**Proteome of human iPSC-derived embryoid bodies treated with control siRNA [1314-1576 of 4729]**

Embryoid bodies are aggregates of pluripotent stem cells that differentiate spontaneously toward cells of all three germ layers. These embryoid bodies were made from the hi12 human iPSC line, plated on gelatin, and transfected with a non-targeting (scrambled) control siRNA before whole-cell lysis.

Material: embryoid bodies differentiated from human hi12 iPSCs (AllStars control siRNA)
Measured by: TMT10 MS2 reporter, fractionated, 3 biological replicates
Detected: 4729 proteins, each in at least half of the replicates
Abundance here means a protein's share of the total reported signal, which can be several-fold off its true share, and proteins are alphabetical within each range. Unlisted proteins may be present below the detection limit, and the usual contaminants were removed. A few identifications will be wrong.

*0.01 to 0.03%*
Medium-chain specific acyl-CoA dehydrogenase, mitochondrial (ACADM) [P11310]
Gamma-adducin (ADD3) [Q9UEY8]
Proteasomal ubiquitin receptor ADRM1 (ADRM1) [Q16186]
Protein argonaute-2 (AGO2) [Q9UKV8]
Aminoacyl tRNA synthase complex-interacting multifunctional protein 2 (AIMP2) [Q13155]
Polyunsaturated fatty acid lipoxygenase ALOX15 (ALOX15) [P16050]
Rabankyrin-5 (ANKFY1) [Q9P2R3]
Acidic leucine-rich nuclear phosphoprotein 32 family member E (ANP32E) [Q9BTT0]
Adenine phosphoribosyltransferase (APRT) [P07741]
Arfaptin-1 (ARFIP1) [P53367]
ADP-ribosylation factor-like protein 3 (ARL3) [P36405]
Aspartyl/asparaginyl beta-hydroxylase (ASPH) [Q12797]
Argininosuccinate synthase (ASS1) [P00966]
Atlastin-3 (ATL3) [Q6DD88]
Plasma membrane calcium-transporting ATPase 1 (ATP2B1) [P20020]
ATP synthase F(1) complex subunit delta, mitochondrial (ATP5F1D) [P30049]
V-type proton ATPase subunit B, brain isoform (ATP6V1B2) [P21281]
V-type proton ATPase subunit E 1 (ATP6V1E1) [P36543]
BAG family molecular chaperone regulator 2 (BAG2) [O95816]
BAR/IMD domain-containing adapter protein 2-like 1 (BAIAP2L1) [Q9UHR4]
Branched-chain-amino-acid aminotransferase, cytosolic (BCAT1) [P54687]
Dehydrogenase/reductase SDR family member 6 (BDH2) [Q9BUT1]
Myc box-dependent-interacting protein 1 (BIN1) [O00499]
Biliverdin reductase A (BLVRA) [P53004]
Ribosome biogenesis protein BOP1 (BOP1) [Q14137]
Bromodomain-containing protein 4 (BRD4) [O60885]
Ribosome biogenesis protein BRX1 homolog (BRIX1) [Q8TDN6]
Adenylyl cyclase-associated protein 2 (CAP2) [P40123]
F-actin-capping protein subunit alpha-2 (CAPZA2) [P47755]
Histone-arginine methyltransferase CARM1 (CARM1) [Q86X55]
Chromobox protein homolog 1 (CBX1) [P83916]
Coiled-coil domain-containing protein 124 (CCDC124) [Q96CT7]
Coiled-coil domain-containing protein 25 (CCDC25) [Q86WR0]
Cadherin-11 (CDH11) [P55287]
Cadherin-2 (CDH2) [P19022]
CUGBP Elav-like family member 1 (CELF1) [Q92879]
Chromosome alignment-maintaining phosphoprotein 1 (CHAMP1) [Q96JM3]
Chromodomain-helicase-DNA-binding protein 1 (CHD1) [O14646]
Charged multivesicular body protein 2b (CHMP2B) [Q9UQN3]
Protein CIP2A (CIP2A) [Q8TCG1]
Cold-inducible RNA-binding protein (CIRBP) [Q14011]
ATP-dependent clpX-like chaperone, mitochondrial (CLPX) [O76031]
CCHC-type zinc finger nucleic acid binding protein (CNBP) [P62633]
2',3'-cyclic-nucleotide 3'-phosphodiesterase (CNP) [P09543]
Procollagen galactosyltransferase 1 (COLGALT1) [Q8NBJ5]
Coatomer subunit epsilon (COPE) [O14579]
Coactosin-like protein (COTL1) [Q14019]
Cytochrome c oxidase subunit 6C (COX6C) [P09669]
Cleavage and polyadenylation specificity factor subunit 6 (CPSF6) [Q16630]
Dihydropyrimidinase-related protein 1 (CRMP1) [Q14194]
Quinone oxidoreductase (CRYZ) [Q08257]
Casein kinase II subunit alpha' (CSNK2A2) [P19784]
C-terminal-binding protein 2 (CTBP2) [P56545]
Beta-catenin-like protein 1 (CTNNBL1) [Q8WYA6]
Cullin-2 (CUL2) [Q13617]
Dynactin subunit 3 (DCTN3) [O75935]
ATP-dependent RNA helicase DDX50 (DDX50) [Q9BQ39]
ATP-dependent RNA helicase DDX54 (DDX54) [Q8TDD1]
Disks large homolog 1 (DLG1) [Q12959]
Dynein axonemal assembly factor 5 (DNAAF5) [Q86Y56]
DnaJ homolog subfamily C member 2 (DNAJC2) [Q99543]
DnaJ homolog subfamily C member 3 (DNAJC3) [Q13217]
Dipeptidyl peptidase 4 (DPP4) [P27487]
Cytoplasmic dynein 1 light intermediate chain 2 (DYNC1LI2) [O43237]
Endothelin-converting enzyme 1 (ECE1) [P42892]
EH domain-containing protein 4 (EHD4) [Q9H223]
Eukaryotic translation initiation factor 1 (EIF1) [P41567]
Eukaryotic translation initiation factor 4E (EIF4E) [P06730]
Eukaryotic translation initiation factor 4 gamma 3 (EIF4G3) [O43432]
Eukaryotic translation initiation factor 6 (EIF6) [P56537]
ER membrane protein complex subunit 1 (EMC1) [Q8N766]
Gamma-enolase (ENO2) [P09104]
Band 4.1-like protein 5 (EPB41L5) [Q9HCM4]
Epithelial cell adhesion molecule (EPCAM) [P16422]
Epoxide hydrolase 1 (EPHX1) [P07099]
Epidermal growth factor receptor substrate 15 (EPS15) [P42566]
Electron transfer flavoprotein subunit alpha, mitochondrial (ETFA) [P13804]
Exocyst complex component 5 (EXOC5) [O00471]
Protein FAM3C (FAM3C) [Q92520]
Protein FAM50A (FAM50A) [Q14320]
Ubiquitin-like FUBI-ribosomal protein eS30 fusion protein (FAU) [P62861]
H/ACA ribonucleoprotein complex subunit 1 (GAR1) [Q9NY12]
Golgi-specific brefeldin A-resistance guanine nucleotide exchange factor 1 (GBF1) [Q92538]
Glycine cleavage system H protein, mitochondrial (GCSH) [P23434]
GDP-L-fucose synthase (GFUS) [Q13630]
Cytokine-like nuclear factor N-PAC (GLYR1) [Q49A26]
Glia maturation factor beta (GMFB) [P60983]
Guanine nucleotide-binding protein G(I)/G(S)/G(T) subunit beta-1 (GNB1) [P62873]
Nucleolar GTP-binding protein 2 (GNL2) [Q13823]
Golgi membrane protein 1 (GOLM1) [Q8NBJ4]
COP9 signalosome complex subunit 1 (GPS1) [Q13098]
Phospholipid hydroperoxide glutathione peroxidase GPX4 (GPX4) [P36969]
Probable glutathione peroxidase 8 (GPX8) [Q8TED1]
General transcription factor 3C polypeptide 1 (GTF3C1) [Q12789]
General transcription factor 3C polypeptide 4 (GTF3C4) [Q9UKN8]
GTP-binding protein 1 (GTPBP1) [O00178]
Histone H1.2 (H1-2) [P16403]
Histone H2A.V (H2AZ2/H2AZ1) [Q71UI9]
Very-long-chain (3R)-3-hydroxyacyl-CoA dehydratase 3 (HACD3) [Q9P035]
HBS1-like protein (HBS1L) [Q9Y450]
Beta-hexosaminidase subunit alpha (HEXA) [P06865]
Adenosine 5'-monophosphoramidase HINT1 (HINT1) [P49773]
Signal peptide peptidase (HM13) [Q8TCT9]
Heterogeneous nuclear ribonucleoprotein H2 (HNRNPH2) [P55795]
4-hydroxyphenylpyruvate dioxygenase-like protein (HPDL) [Q96IR7]
Hypoxanthine-guanine phosphoribosyltransferase (HPRT1) [P00492]
Protein Red (IK) [Q13123]
Influenza virus NS1A-binding protein (IVNS1ABP) [Q9Y6Y0]
Protein IWS1 homolog (IWS1) [Q96ST2]
BTB/POZ domain-containing protein KCTD12 (KCTD12) [Q96CX2]
Kinesin-like protein KIF11 (KIF11) [P52732]
Kinesin-like protein KIF2C (KIF2C) [Q99661]
Chromosome-associated kinesin KIF4A (KIF4A/KIF4B) [O95239]
Kinetochore-associated protein 1 (KNTC1) [P50748]
LIM and senescent cell antigen-like-containing domain protein 1 (LIMS1) [P48059]
Lethal(2) giant larvae protein homolog 1 (LLGL1) [Q15334]
Protein ERGIC-53 (LMAN1) [P49257]
Leucine-rich repeat flightless-interacting protein 1 (LRRFIP1) [Q32MZ4]
U6 snRNA-associated Sm-like protein LSm2 (LSM2) [Q9Y333]
Leucine zipper protein 1 (LUZP1) [Q86V48]
Tyrosine-protein kinase Lyn (LYN) [P07948]
Lysophospholipase-like protein 1 (LYPLAL1) [Q5VWZ2]
Microtubule-associated protein RP/EB family member 2 (MAPRE2) [Q15555]
Methionine adenosyltransferase 2 subunit beta (MAT2B) [Q9NZL9]
Mini-chromosome maintenance complex-binding protein (MCMBP) [Q9BTE3]
Mediator of DNA damage checkpoint protein 1 (MDC1) [Q14676]
Matrix metalloproteinase-14 (MMP14) [P50281]
Mannosyl-oligosaccharide glucosidase (MOGS) [Q13724]
Mortality factor 4-like protein 1 (MORF4L1) [Q9UBU8]
U3 small nucleolar ribonucleoprotein protein MPP10 (MPHOSPH10) [O00566]
Large ribosomal subunit protein mL39 (MRPL39) [Q9NYK5]
Bifunctional methylenetetrahydrofolate dehydrogenase/cyclohydrolase, mitochondrial (MTHFD2) [P13995]
Unconventional myosin-IXb (MYO9B) [Q13459]
NEDD8-activating enzyme E1 regulatory subunit (NAE1) [Q13564]
Condensin complex subunit 3 (NCAPG) [Q9BPX3]
Protein Niban 2 (NIBAN2) [Q96TA1]
Protein NipSnap homolog 2 (NIPSNAP2) [O75323]
60S ribosomal export protein NMD3 (NMD3) [Q96D46]
Nucleolar complex protein 2 homolog (NOC2L) [Q9Y3T9]
Nucleolar protein 14 (NOP14) [P78316]
Nucleolar protein 16 (NOP16) [Q9Y3C1]
Nuclear protein localization protein 4 homolog (NPLOC4) [Q8TAT6]
GTPase NRas (NRAS) [P01111]
NSFL1 cofactor p47 (NSFL1C) [Q9UNZ2]
Nuclear pore complex protein Nup85 (NUP85) [Q9BW27]
Nuclear RNA export factor 1 (NXF1) [Q9UBU9]
Prolyl 3-hydroxylase OGFOD1 (OGFOD1) [Q8N543]
Prolyl 3-hydroxylase 2 (P3H2) [Q8IVL5]
Polyadenylate-binding protein-interacting protein 1 (PAIP1) [Q9H074]
Lymphokine-activated killer T-cell-originated protein kinase (PBK) [Q96KB5]
28 kDa heat- and acid-stable phosphoprotein (PDAP1) [Q13442]
Programmed cell death protein 10 (PDCD10) [Q9BUL8]
Xaa-Pro dipeptidase (PEPD) [P12955]
Phosphatidylinositol-binding clathrin assembly protein (PICALM) [Q13492]
Phosphatidylinositol 4-phosphate 3-kinase C2 domain-containing subunit alpha (PIK3C2A) [O00443]
Phosphatidylinositol transfer protein alpha isoform (PITPNA) [Q00169]
1-phosphatidylinositol 4,5-bisphosphate phosphodiesterase beta-3 (PLCB3) [Q01970]
Procollagen-lysine,2-oxoglutarate 5-dioxygenase 1 (PLOD1) [Q02809]
Protein O-glucosyltransferase 3 (POGLUT3) [Q7Z4H8]
NADPH--cytochrome P450 reductase (POR) [P16435]
Periostin (POSTN) [Q15063]
Peptidyl-prolyl cis-trans isomerase F, mitochondrial (PPIF) [P30405]
Peptidyl-prolyl cis-trans isomerase H (PPIH) [O43447]
Protein phosphatase methylesterase 1 (PPME1) [Q9Y570]
Serine/threonine-protein phosphatase 4 regulatory subunit 3A (PPP4R3A) [Q6IN85]
Serine/threonine-protein phosphatase 6 catalytic subunit (PPP6C) [O00743]
Palmitoyl-protein thioesterase 1 (PPT1) [P50897]
cAMP-dependent protein kinase type II-alpha regulatory subunit (PRKAR2A) [P13861]
U4/U6 small nuclear ribonucleoprotein Prp31 (PRPF31) [Q8WWY3]
Phosphoribosyl pyrophosphate synthase-associated protein 2 (PRPSAP2) [O60256]
26S proteasome non-ATPase regulatory subunit 14 (PSMD14) [O00487]
26S proteasome non-ATPase regulatory subunit 7 (PSMD7) [P51665]
Proteasome activator complex subunit 2 (PSME2) [Q9UL46]
Polypyrimidine tract-binding protein 2 (PTBP2) [Q9UKA9]
Prostaglandin reductase 1 (PTGR1) [Q14914]
Focal adhesion kinase 1 (PTK2) [Q05397]
Tyrosine-protein phosphatase non-receptor type 23 (PTPN23) [Q9H3S7]
Pumilio homolog 3 (PUM3) [Q15397]
Periodic tryptophan protein 1 homolog (PWP1) [Q13610]
Glycogen phosphorylase, liver form (PYGL) [P06737]
Ras-related protein Rab-13 (RAB13) [P51153]
Ras-related protein Rab-34 (RAB34) [Q9BZG1]
Rab3 GTPase-activating protein catalytic subunit (RAB3GAP1) [Q15042]
Ras-related protein Rab-5C (RAB5C) [P51148]
Ras-related C3 botulinum toxin substrate 1 (RAC1) [P63000]
Ran-binding protein 3 (RANBP3) [Q9H6Z4]
RNA-binding protein 10 (RBM10) [P98175]
Splicing factor 45 (RBM17) [Q96I25]
RNA-binding protein 26 (RBM26) [Q5T8P6]
RNA-binding protein 28 (RBM28) [Q9NW13]
E3 ubiquitin-protein ligase RBX1 (RBX1) [P62877]
Receptor expression-enhancing protein 5 (REEP5) [Q00765]
Transforming protein RhoA (RHOA) [P61586]
Ribonuclease H2 subunit A (RNASEH2A) [O75792]
Replication protein A 32 kDa subunit (RPA2) [P15927]
Large ribosomal subunit protein eL29 (RPL29) [P47914]
Small ribosomal subunit protein eS28 (RPS28) [P62857]
Small ribosomal subunit protein uS14 (RPS29) [P62273]
Small ribosomal subunit protein eS4, Y isoform 1 (RPS4Y1) [P22090]
Ras-related protein R-Ras2 (RRAS2) [P62070]
Ribosome biogenesis regulatory protein homolog (RRS1) [Q15050]
Remodeling and spacing factor 1 (RSF1) [Q96T23]
Small COPII coat GTPase SAR1A (SAR1A) [Q9NR31]
Syndecan-4 (SDC4) [P31431]
Protein transport protein Sec61 subunit alpha isoform 1 (SEC61A1/SEC61A2) [P61619]
Translocation protein SEC62 (SEC62) [Q99442]
Methanethiol oxidase (SELENBP1) [Q13228]
Splicing factor 3A subunit 2 (SF3A2) [Q15428]
SH3 domain-binding glutamic acid-rich-like protein 3 (SH3BGRL3) [Q9H299]
Superkiller complex protein 3 (SKIC3) [Q6PGP7]
S-phase kinase-associated protein 1 (SKP1) [P63208]
Neutral amino acid transporter B(0) (SLC1A5) [Q15758]
SWI/SNF-related matrix-associated actin-dependent regulator of chromatin subfamily B member 1 (SMARCB1) [Q12824]
SWI/SNF-related matrix-associated actin-dependent regulator of chromatin subfamily E member 1 (SMARCE1) [Q969G3]
Synaptosomal-associated protein 23 (SNAP23) [O00161]
Small nuclear ribonucleoprotein-associated proteins B and B' (SNRPB/SNRPN) [P14678]
U1 small nuclear ribonucleoprotein C (SNRPC) [P09234]
Sorting nexin-3 (SNX3) [O60493]
Spartin (SPART) [Q8N0X7]
Serine/arginine repetitive matrix protein 1 (SRRM1) [Q8IYB3]
Serine/arginine-rich splicing factor 2 (SRSF2) [Q01130]
Serine/arginine-rich splicing factor 5 (SRSF5) [Q13243]
Succinate--CoA ligase [ADP/GDP-forming] subunit alpha, mitochondrial (SUCLG1) [P53597]
Succinate--CoA ligase [GDP-forming] subunit beta, mitochondrial (SUCLG2) [Q96I99]
Small ubiquitin-related modifier 3 (SUMO3) [P55854]
Tubulin-folding cofactor B (TBCB) [Q99426]
Tubulin-specific chaperone D (TBCD) [Q9BTW9]
Tubulin-specific chaperone E (TBCE) [Q15813]
Transducin beta-like protein 3 (TBL3) [Q12788]
Testin (TES) [Q9UGI8]
Protein TFG (TFG) [Q92734]
THO complex subunit 2 (THOC2) [Q8NI27]
Tight junction protein 2 (TJP2) [Q9UDY2]
Transmembrane 9 superfamily member 4 (TM9SF4) [Q92544]
Translation machinery-associated protein 16 (TMA16) [Q96EY4]
Transmembrane emp24 domain-containing protein 7 (TMED7) [Q9Y3B3]
Transmembrane protein 214 (TMEM214) [Q6NUQ4]
Mitochondrial import receptor subunit TOM40 homolog (TOMM40) [O96008]
Mitochondrial import receptor subunit TOM5 homolog (TOMM5) [Q8N4H5]
Translin (TSN) [Q15631]
Tubulin--tyrosine ligase-like protein 12 (TTLL12) [Q14166]
Uveal autoantigen with coiled-coil domains and ankyrin repeats (UACA) [Q9BZF9]
Ubiquitin-conjugating enzyme E2 L5 (UBE2L5/UBE2L3) [A0A1B0GUS4]
Ubiquitin domain-containing protein UBFD1 (UBFD1) [O14562]
Ubiquitin-like protein 5 (UBL5) [Q9BZL1]
Ubiquitin-like domain-containing CTD phosphatase 1 (UBLCP1) [Q8WVY7]
E3 UFM1-protein ligase 1 (UFL1) [O94874]
Cytochrome b-c1 complex subunit Rieske, mitochondrial (UQCRFS1/UQCRFS1P1) [P47985]
Uroporphyrinogen decarboxylase (UROD) [P06132]
Ubiquitin carboxyl-terminal hydrolase 11 (USP11) [P51784]
Ubiquitin carboxyl-terminal hydrolase 39 (USP39) [Q53GS9]
U3 small nucleolar RNA-associated protein 14 homolog A (UTP14A) [Q9BVJ6]
Vacuolar protein sorting-associated protein 26A (VPS26A) [O75436]
Vacuolar protein sorting-associated protein 29 (VPS29) [Q9UBQ0]
Vacuolar protein sorting-associated protein 4B (VPS4B) [O75351]
Vacuolar protein sorting-associated protein VTA1 homolog (VTA1) [Q9NP79]
WD repeat-containing protein 3 (WDR3) [Q9UNX4]
Exportin-T (XPOT) [O43592]
Transcriptional coactivator YAP1 (YAP1) [P46937]
YTH domain-containing protein 1 (YTHDC1) [Q96MU7]
CAAX prenyl protease 1 homolog (ZMPSTE24) [O75844]
Zinc finger MYM-type protein 3 (ZMYM3) [Q14202]
Zinc finger Ran-binding domain-containing protein 2 (ZRANB2) [O95218]